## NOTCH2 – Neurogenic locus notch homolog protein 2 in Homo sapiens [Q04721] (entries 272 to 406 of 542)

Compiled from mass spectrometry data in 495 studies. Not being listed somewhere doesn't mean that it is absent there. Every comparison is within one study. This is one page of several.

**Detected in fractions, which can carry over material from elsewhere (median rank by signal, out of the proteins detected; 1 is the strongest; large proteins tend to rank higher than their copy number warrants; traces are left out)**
  trophectoderm stem cells, extracellular vesicles — #260 of 2300 (1 study)
  plasma cells, cell surface — #320 of 3500 (1 study)
  HEK293T cells, extracellular vesicles — #270 of 2300 (4 studies, 42 to 400)
  HaCaT cells, cell surface — #190 of 1100 (1 study)
  RS4;11 cells, cell surface — #330 of 2600 (1 study)
  myoblasts, membranes — #360 of 3000 (1 study)
  cardiac progenitor cells, extracellular vesicles — #250 of 1300 (1 study)
  blood plasma, depleted of abundant proteins — #380 of 2600 (2 studies, 260 to 490)
  MCF-7 cells, extracellular vesicles — #360 of 2000 (1 study)
  MIA PaCa-2 cells, cell surface — #300 of 1300 (1 study)
  REH cells, cell surface — #410 of 2300 (1 study)
  N/TERT keratinocytes, cell surface — #480 of 2800 (1 study)
  PANC-1 cells, cell surface — #370 of 1400 (1 study)
  MRC-5 cells, membranes — #520 of 2800 (1 study)
  MDA-MB-231 cells, extracellular vesicles — #400 of 1600 (2 studies, 320 to 470)
  fibroblasts, culture medium — #380 of 1300 (1 study)
  fibroblasts, organelles — #880 of 6700 (1 study)
  HEK293T cells, REEP5-positive ER membrane vesicles — #660 of 3700 (1 study)
  fibroblasts, organelles (Homo sapiens with Murine respirovirus) — #950 of 6700 (1 study)
  L363 cells, cell surface — #630 of 3000 (1 study)
  MDA-MB-231 cells, culture medium — #650 of 3000 (1 study)
  iPSC-derived astrocytes, extracellular vesicles — #860 of 3600 (1 study)
  LAPC-4 cells, extracellular vesicles — #1100 of 5600 (1 study)
  iPSC-derived astrocytes, extracellular vesicles (Homo sapiens with JC polyomavirus) — #980 of 3600 (1 study)
  fibroblasts, nucleus — #1400 of 6600 (1 study)
  fibroblasts, nucleus (Homo sapiens with Murine respirovirus) — #1400 of 6600 (1 study)
  IMR-90 cells, insoluble fraction — #1600 of 7300 (1 study)
  HEK293 cells, mitochondria — #1500 of 5300 (2 studies, 970 to 2100)
  HEK293T cells, microsomes — #1900 of 6400 (1 study)
  glioblastoma cells, mitochondria-associated membranes — #2200 of 7500 (1 study)

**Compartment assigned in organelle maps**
  plasma membrane — U2OS cells, fibroblasts, NCI-H322 cells, HEK293 cells, SGBS adipocytes, SGBS preadipocytes

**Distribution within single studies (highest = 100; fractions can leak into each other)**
  biliary tract cancer cell lines 100, pleura cancer cell lines 84, central nervous system cancer cell lines 81, ovary cancer cell lines 59, down to autonomic ganglia cancer cell lines 18
  BT-20 cells 100, HCC38 cells 67, MDA-MB-157 cells 57, HCC1419 cells 53, down to HCC1143 cells 33
  hepatic stellate cells 100, liver sinusoidal endothelial cells 20, hepatocytes 5, Kupffer cells 3
  foreskin fibroblasts 100, embryoid bodies 28, induced pluripotent stem cells 24
  foreskin fibroblasts 100, embryonic stem cells 45, embryoid bodies 45
  foreskin fibroblasts 100, embryoid bodies 50, embryonic stem cells 46
  A-498 cells 100, Caki-1 cells 33, ACHN cells 19
  RS4;11 cells cell surface 100, REH cells cell surface 97, SEM cells cell surface 17, TOM-1 cells cell surface 9, down to BEL-1 cells cell surface 4
  HPB-ALL cells 100, HAL-01 cells 82, BE-13 cells 82, TALL-104 cells 79, down to COG-LL-394h cells 15
  COR-L24 cells 100, SU.86.86 cells 96, KYSE-270 cells 77
  fractions of trophectoderm stem cells: extracellular vesicles 100, whole 6, nanovesicles 3
  HEK293T cells 100, Jurkat cells 35, CAL-33 cells 34, SK-N-AS cells 26
  RPE1 cells 100, U2OS cells 57, HEK293T cells 40, HCT116 cells 37
  HLF cells 100, SNU-387 cells 91, HLE cells 82, SNU-182 cells 53, down to Hep3B cells 3
  Panc 10.05 cells 100, PANC-1 cells 96, SW1990 cells 83, MIA PaCa-2 cells 40, down to AsPC-1 cells 2
  HLF cells 100, SNU-387 cells 90, HLE cells 82, SNU-182 cells 53, down to Hep3B cells 3
  GIN28 cells 100, GIN31 cells 77, GIN8 cells 59, astrocytes 39
  fractions of HEK293T cells: REEP5-positive ER membrane vesicles 100, microsomes 34, whole 13
  fractions of HEK293T cells: SEC61b-positive ER membrane vesicles 100, microsomes 44, whole 29
  fractions of MDA-MB-231 cells: small extracellular vesicles 100, blebbisomes 54, motile vesicles 30, large extracellular vesicles 22

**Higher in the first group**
  differentiated polarized monolayers of human ARPE-19 cells; LPS (24 h) vs untreated: 1.3× (n=3)
  serum from human adults depleted of abundant proteins; 4 months after COVID-19 vs acute phase: 1.7× (n=16)
  human cerebral organoids derived from stem cells; day 25 vs day 0 of differentiation: 1.4× (n=4)
  human cerebral organoids derived from stem cells; day 43 vs day 0 of differentiation: 1.3× (n=4)
  cultured human cells (FamB set); Torin plus ATR inhibitor vs Torin alone: 1.3× (n=4)
  human EW-3 Ewing sarcoma cells with doxycycline-inducible EWSR1-ERG shRNA; doxycycline-induced EWSR1-ERG knockdown vs untreated: 1.8× (n=3)
  human Hap1 cells; chloroquine vs untreated: 3.6× (n=2)
  human Hap1 cells; chloroquine vs untreated, both DDI2 knockout: 2.8× (n=2)
  human HCCLM3 hepatocellular carcinoma cells; TGFB1 (10 ng/mL, 48 h) vs untreated: 1.8× (n=3)
  human HFFF-TERT fibroblasts; MG132 (from 2 h after infection) vs no MG132, in vaccinia virus infection at 12 h: 1.3× (n=3)
  human HT-1080 fibrosarcoma cells; elesclomol with CuCl2 vs vehicle (DMSO): 1.4× (n=3)
  human HT-1080 fibrosarcoma cells; RSL3 vs vehicle (DMSO): 1.3× (n=3)
  human HT-1080 cells; PSTK knockout vs wild type: 2.1× (n=5)
  human HT-1080 cells; PSTK knockout vs wild type, both treated with BSO: 2× (n=5)
  human Huh7 hepatoma cells; 10 mM FAC vs untreated: 2.2× (n=4)
  human Huh7 hepatoma cells; 1 mM FAC with copper vs untreated: 1.6× (n=4)
  human Huh7 hepatoma cells; 10 mM FAC with copper vs untreated: 2.2× (n=4)
  H9 human embryonic stem cells differentiating into induced neurons by NGN2 induction; day 2 vs day 0 of neuronal differentiation: 1.3× (n=2)
  human iPSC-derived cells carrying doxycycline-inducible NGN2, cultured feeder-free; day 7 of neuronal induction vs undifferentiated iPSCs: 1.7× (n=3)
  decellularized extracellular matrix deposited by iPSC-derived cardiac fibroblasts; pro-fibrotic conditions (no bFGF, higher seeding density) vs control (bFGF): 2× (n=3)
  human KOLF2.1J iPSCs differentiated into neurons in culture; day 7 of neuronal differentiation vs undifferentiated iPSCs: 4.7× (n=5)
  human KOLF2.1J iPSCs differentiated into neurons in culture; day 10 of neuronal differentiation vs undifferentiated iPSCs: 7× (n=5)
  human KOLF2.1J iPSCs differentiated into neurons in culture; day 14 of neuronal differentiation vs undifferentiated iPSCs: 3.9× (n=5)
  human KOLF2.1J iPSCs differentiated into neurons in culture; day 21 of neuronal differentiation vs undifferentiated iPSCs: 13× (n=5)
  human KOLF2.1J iPSCs differentiated into neurons in culture; day 28 of neuronal differentiation vs undifferentiated iPSCs: 16× (n=5)
  human Ff-I01 iPSCs differentiated into hepatocyte-like cells in 2D culture; day 4 of differentiation vs day 0 iPSCs: 2.2× (n=2)
  human Ff-I01 iPSCs differentiated into hepatocyte-like cells in 2D culture; day 7 of differentiation vs day 0 iPSCs: 3.9× (n=3)
  human Ff-I01 iPSCs differentiated into hepatocyte-like cells in 2D culture; day 9 of differentiation vs day 0 iPSCs: 3.3× (n=3)
  human Ff-I01 iPSCs differentiated into hepatocyte-like cells in 2D culture; day 11 of differentiation vs day 0 iPSCs: 3.2× (n=3); this study has 3 more such comparisons
  human K029A melanoma cells; pitavastatin (24 h) vs DMSO, in BRAF-inhibitor resistant cells: 1.4× (n=3)
  human K029A melanoma cells; chronic BRAF-inhibitor resistant vs parental, both DMSO-treated: 2.9× (n=3)
  IL-2 expanded human MAIT cells isolated from blood and cultured; stimulation (anti-CD3/CD28, IL-12, IL-18, 18 h) vs IL-2 only: 2.2× (n=4)
  human MCF7 breast cancer cells; long-term estrogen-deprived (LTED) vs parental, both serum-starved and unstimulated: 2.5× (n=3)
  human MCF7 breast cancer cells; tamoxifen-resistant (TAMR) vs parental, both serum-starved and unstimulated: 1.7× (n=3)
  human MDA-MB-231 breast cancer cells; PLXNB2 siRNA knockdown vs control siRNA, both as clusters: 2.7× (n=3)
  human MDA-MB-231 breast cancer cells; palbociclib (7 days) vs DMSO, in serum-containing medium: 1.8× (n=2)
  human MDA-MB-231 breast cancer cells vs human MCF-10A breast epithelial cells; MDA-MB-231 triple-negative breast cancer cells vs non-tumorigenic MCF-10A cells: 1.6× (n=9)
  extracellular vesicles secreted by human MOLM-14 acute myeloid leukemia cells; 100 nM crenolanib vs DMSO control: 1.3× (n=3)
  extracellular vesicles secreted by human MOLM-14 acute myeloid leukemia cells; 10 nM crenolanib plus 50 nM HPI-1 vs DMSO control: 1.4× (n=3)
  human OCI-Ly8 diffuse large B cell lymphoma cells; EZH2 inhibitor vs DMSO: 2× (n=4)
  human OCI-Ly8 diffuse large B cell lymphoma cells; DOT1L inhibitor plus EZH2 inhibitor vs DMSO: 2.5× (n=4)
  human ReNcell neural stem cells differentiated into neurons; day 8 vs day 0 of neuronal induction, 2D culture: 1.3× (n=2)
  human ReNcell neural stem cells differentiated into neurons; day 18 vs day 0 of neuronal induction, 2D culture: 1.3× (n=2)
  human ReNcell neural stem cells differentiated into neurons; day 3 vs day 0 of neuronal induction, 3D culture: 1.4× (n=2)
  human ReNcell neural stem cells differentiated into neurons; day 8 vs day 0 of neuronal induction, 3D culture: 1.5× (n=2)
  human ReNcell neural stem cells differentiated into neurons; day 18 vs day 0 of neuronal induction, 3D culture: 1.5× (n=2)
  human RPE1 cells arrested in G1 with palbociclib; enlarged cells vs contact-inhibited cells, both in palbociclib for 6 days: 1.5× (n=3)
  human SH-SY5Y neuroblastoma cells; retinoic acid in 10% FBS for 6 days vs undifferentiated: 3.1× (n=3)
  human SH-SY5Y neuroblastoma cells; retinoic acid then retinoic acid plus TPA in 10% FBS for 6 days vs undifferentiated: 1.6× (n=3)
  human SH-SY5Y neuroblastoma cells; retinoic acid in 3% FBS for 6 days vs undifferentiated: 1.9× (n=3)
  human SH-SY5Y neuroblastoma cells; differentiation for 10 days vs undifferentiated, wild type: 1.7× (n=3)
  human SUM159 breast cancer cells; MZ1-resistant vs parental: 1.8× (n=4)
  small extracellular vesicles from human triple-negative breast cancer cells; chloroquine vs untreated: 1.5× (n=3)
  small extracellular vesicles from human triple-negative breast cancer cells; chloroquine vs untreated, both in MAP1LC3B knockout: 1.7× (n=2)

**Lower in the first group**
  human 22Rv1 prostate cancer cells vs human RWPE-1 benign prostate epithelial cells; 22Rv1 prostate cancer cells vs benign RWPE-1 cells, both in MEM: 2.8× (n=3)
  human A375 melanoma cells; CR-1-31-B (10 nM, 36 h) vs DMSO: 1.7× (n=4)
  BRAF-inhibitor-resistant human A375R melanoma cells selected with PLX4032; CR-1-31-B (10 nM, 36 h) vs DMSO: 1.9× (n=4)
  human A549 cells; influenza A virus infection (18 h) vs mock: 1.8× (n=3)
  primary B cells isolated from human peripheral blood and cultured; EBV infection (7 days) vs uninfected: 1.9× (n=3)
  primary B cells isolated from human peripheral blood and cultured; EBV infection (14 days) vs uninfected: 3.2× (n=3)
  primary B cells isolated from human peripheral blood and cultured; EBV infection (28 days) vs uninfected: 3.3× (n=3)
  human bone marrow-derived mesenchymal stromal cells expanded in culture; adipogenic differentiation (14 days) vs undifferentiated: 1.7× (n=5)
  surgically resected breast tissue from patients with triple-negative breast cancer; triple-negative breast tumor vs matched adjacent non-tumor tissue: 1.8× (n=9)
  human Calu-3 cells; SARS-CoV-2 infection (24 h) vs mock: 1.3× (n=3)
  10-week cortical organoids differentiated from human induced pluripotent stem cells vs human induced pluripotent stem cells (UCLiOO017-A-1 line); cortical organoids (IDMA medium) vs undifferentiated iPSCs: quantified only in iPSC (n=3)
  human dermal fibroblasts; DTT vs untreated: 3× (n=3)
  human dermal fibroblasts; DTT vs no DTT, both with PDGF: 2.7× (n=3)
  human HEK293T cells; miR-34a vs negative control siRNA: 1.4× (n=5)
  human HEK293T cells; abasic-modified miR-34a vs negative control siRNA: 1.4× (n=5)
  human HEK293T cells; MG132 vs DMSO in complete medium: 1.7× (n=4)
  human HEK293T cells; MLN4924 vs DMSO in complete medium: 1.5× (n=4)
  human HEK293T cells; MG132 vs DMSO in cysteine-free medium: 1.5× (n=4)
  human HepG2 cells; JMJD5 knockout vs wild type: 1.6× (n=3)
  human HFF-1 foreskin fibroblasts; HCMV infection (72 h) vs mock, in wild-type cells: 1.7× (n=4)
  human HFF-1 foreskin fibroblasts; HCMV infection (72 h) vs mock, in ZAP knockout cells: 1.7× (n=4)
  human HFFF-TERT fibroblasts; vaccinia virus 8 h vs 18 h mock: 1.3× (n=3)
  human HFFF-TERT fibroblasts; vaccinia virus 12 h vs 18 h mock: 1.4× (n=3)
  human HFFF-TERT fibroblasts; vaccinia virus 18 h vs 18 h mock: 1.5× (n=3)
  human HFFF-TERT fibroblasts, cell-surface glycoprotein enrichment; vaccinia virus infection (18 h) vs mock: 1.4× (n=2)
  human HT-1080 fibrosarcoma cells; miR-940 overexpression vs control pre-miR transfection: quantified only in control miR (n=4)
  H9 human embryonic stem cells differentiating into induced neurons by NGN2 induction; day 8 vs day 0 of neuronal differentiation: 1.4× (n=2)
  H9 human embryonic stem cells differentiating into induced neurons by NGN2 induction; day 10 vs day 0 of neuronal differentiation: 1.8× (n=2)
  H9 human embryonic stem cells differentiating into induced neurons by NGN2 induction; day 12 vs day 0 of neuronal differentiation: 2.6× (n=2)
  human induced pluripotent stem cells 201B7 vs human dermal fibroblasts HDF1388 in culture; iPSC 201B7 vs parental dermal fibroblasts: 9.6× (n=3)